## Wdr1, WD repeat-containing protein 1 in Rattus norvegicus

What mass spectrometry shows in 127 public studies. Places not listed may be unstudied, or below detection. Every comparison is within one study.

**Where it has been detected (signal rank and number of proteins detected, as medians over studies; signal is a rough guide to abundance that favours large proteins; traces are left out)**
* oligodendrocyte precursor cells	rank 28 of 3400 (1 study)
* thymus	rank 34 of 3800 (1 study)
* lateral septum	rank 70 of 3800 (1 study)
* spleen	rank 63 of 2600 (1 study)
* nucleus accumbens	rank 110 of 5900 (2 studies, 75 to 150)
* colon	rank 73 of 1800 (1 study)
* medial prefrontal cortex	rank 120 of 4500 (1 study)
* lung	rank 130 of 5100 (3 studies, 110 to 230)
* visual cortex	rank 84 of 1900 (1 study)
* neurointermediate lobe of pituitary	rank 170 of 7400 (2 studies, 160 to 190)
* medial amygdala	rank 140 of 4500 (1 study)
* frontal cortex	rank 170 of 5800 (2 studies, 140 to 200)
* trigeminal ganglion	rank 160 of 4800 (1 study)
* NR8383 cells	rank 140 of 3700 (2 studies, 130 to 160)
* hippocampus	rank 170 of 4000 (11 studies, middle half 120 to 210)
* cortical neurons	rank 160 of 3300 (2 studies, 130 to 200)
* primitive heart tube	rank 240 of 7100 (1 study)
* INS-1E cells	rank 230 of 6300 (2 studies, 190 to 260)
* brain	rank 170 of 3200 (9 studies, middle half 140 to 200)
* cochlea	rank 140 of 2000 (1 study)
* cerebellum molecular layer	rank 220 of 5100 (1 study)
* PC12 cells	rank 200 of 3600 (3 studies, 69 to 500)
* cardiomyocyte-neuron co-culture	rank 180 of 2500 (1 study)
* NR8383 macrophages	rank 130 of 1300 (1 study)
* neocortex	rank 220 of 3300 (1 study)
* astrocytes	rank 180 of 2200 (2 studies, 160 to 210)
* left atrium	rank 300 of 5600 (1 study)
* right atrium	rank 300 of 5700 (1 study)
* cardiomyocytes	rank 240 of 3500 (4 studies, 150 to 320)
* Sertoli cells	rank 270 of 4400 (1 study)
* RCS cells	rank 240 of 3400 (1 study)
* retina	rank 96 of 520 (2 studies, 89 to 100)
* C6 cells	rank 140 of 1100 (2 studies, 120 to 160)
* skeletal muscle	rank 220 of 2600 (2 studies, 190 to 250)
* cardiac fibroblasts	rank 230 of 2800 (1 study)
* cerebellar white matter	rank 310 of 4900 (1 study)
* left ventricle	rank 340 of 5400 (1 study)
* bone marrow mesenchymal stromal cells	rank 400 of 7300 (1 study)
* heart primordium	rank 410 of 7200 (1 study)
* cultured neuronal cells	rank 380 of 6300 (1 study)
* right ventricle	rank 270 of 3200 (2 studies, 250 to 300)
* ovary	rank 250 of 2400 (1 study)
* INS-1 832/13 cells	rank 290 of 3200 (1 study)
* heart ventricle	rank 240 of 2100 (1 study)
* kidney	rank 340 of 4000 (6 studies, 270 to 560)
* heart left ventricle	rank 300 of 3300 (5 studies, 250 to 420)
* prostate	rank 340 of 3900 (1 study)
* spinal cord	rank 430 of 5500 (4 studies, 330 to 720)
* muscle	rank 220 of 1400 (1 study)
* submandibular gland	rank 430 of 4700 (1 study)
* INS-1 cells	rank 440 of 5000 (1 study)
* skin	rank 180 of 780 (1 study)
* ependymal cells	rank 220 of 1100 (1 study)
* heart	rank 300 of 2100 (14 studies, middle half 260 to 360)
* testis	rank 390 of 3000 (4 studies, 310 to 570)
* periodontal ligament	rank 110 of 190 (1 study)
* glomerulus	rank 610 of 6200 (1 study)
* cerebral cortex	rank 510 of 3900 (1 study)
* liver microtissues	rank 250 of 880 (1 study)
* tibialis anterior muscle	rank 230 of 640 (1 study)
* cerebrospinal fluid	rank 290 of 990 (1 study)
* gastrocnemius muscle	rank 180 of 400 (1 study)
* kidney tubules	rank 760 of 5900 (1 study)
* atrial cardiomyocytes	rank 670 of 4400 (1 study)
* liver	rank 640 of 3300 (13 studies, middle half 500 to 740)
* bronchoalveolar lavage fluid	rank 240 of 470 (1 study)
* plantaris muscle	rank 420 of 1100 (1 study)
* urine	rank 570 of 1900 (1 study)
* spermatids	rank 940 of 4200 (1 study)
* spinal dorsal horn	rank 670 of 1700 (1 study)
* primary hepatocytes	rank 770 of 2200 (1 study)
* spermatocytes	rank 1200 of 4300 (1 study)
* biotube graft	rank 750 of 1600 (1 study)
* blood	rank 870 of 1400 (1 study)

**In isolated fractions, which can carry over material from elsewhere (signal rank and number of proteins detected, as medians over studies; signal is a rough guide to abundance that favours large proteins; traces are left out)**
* INS-1E cells, cytoplasm	rank 92 of 6800 (1 study)
* hippocampus, synaptoneurosomes	rank 88 of 3800 (1 study)
* PC12 cells, culture medium	rank 80 of 1600 (2 studies, 49 to 110)
* prefrontal cortex, cytosol	rank 70 of 1200 (2 studies, 70 to 71)
* prefrontal cortex, synaptosol	rank 61 of 850 (1 study)
* cultured neuronal cells, culture medium	rank 120 of 2900 (1 study)
* frontal cortex, synaptosomes	rank 190 of 6700 (1 study)
* NR8383 macrophages, culture medium	rank 66 of 540 (1 study)
* NR8383 cells, culture medium	rank 68 of 450 (1 study)
* prefrontal cortex, non-synaptic mitochondria	rank 100 of 960 (1 study)
* neonatal ventricular myocytes, culture medium	rank 86 of 620 (1 study)
* cultured neurons, membranes	rank 180 of 2300 (1 study)
* outer renal cortex, depleted of abundant proteins	rank 160 of 1500 (1 study)
* juxtamedullary renal cortex, depleted of abundant proteins	rank 170 of 1500 (1 study)
* C6 cells, culture medium	rank 110 of 630 (1 study)
* hippocampus, synaptosomes	rank 210 of 2100 (1 study)
* cardiomyocytes, membranes and myofilaments	rank 230 of 1500 (1 study)
* right ventricle, mitochondria	rank 300 of 2500 (1 study)
* prefrontal cortex, synaptosomes	rank 250 of 1800 (1 study)
* striatum, membranes	rank 300 of 2400 (1 study)
* INS-1E cells, nucleus	rank 670 of 9300 (1 study)
* L6 myoblasts, membranes	rank 1400 of 6200 (1 study)

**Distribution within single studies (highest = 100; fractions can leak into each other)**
* spleen 100, skeletal muscle 77, brain 74, lung 63, down to testis 25
* skeletal muscle 100, lung 92, kidney 73, testis 36
* brain 100, kidney 65, testis 45, liver 37
* fractions of INS-1E cells: cytoplasm 100, whole 32, nucleus 19, membranes 2

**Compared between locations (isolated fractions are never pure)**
* Rattus norvegicus; brain vs liver: 2.6× higher (n=3)
* Rattus norvegicus; C6 glioma cells vs astrocytes: 1.5× higher (n=11)
* Rattus norvegicus INS-1E cells; cytoplasm vs total lysate: 2.5× higher (n=3)
* Rattus norvegicus INS-1E cells; membrane fraction vs total lysate: 25× lower (n=3)
* Rattus norvegicus INS-1E cells; nucleus vs total lysate: 1.7× lower (n=3)
* Rattus norvegicus; kidney vs liver: 1.7× higher (n=3)
* Rattus norvegicus; liver vs brain: 2.9× lower (n=8, technical repeats)
* Rattus norvegicus; skeletal muscle vs liver, both fresh frozen: 2.5× higher (n=4)
* Rattus norvegicus; testis vs kidney: 1.9× lower (n=4)